## ROHU_036293, 60 kDa heat shock protein, mitochondrial in Labeo rohita

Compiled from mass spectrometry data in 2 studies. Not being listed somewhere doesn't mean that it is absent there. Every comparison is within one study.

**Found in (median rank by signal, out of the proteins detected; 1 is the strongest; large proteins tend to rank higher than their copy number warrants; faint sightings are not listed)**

* intestine  rank 150 of 2000 (1 study)
* kidney (Labeo rohita with Edwardsiella tarda)  rank 170 of 660 (1 study)
* kidney  rank 200 of 820 (1 study)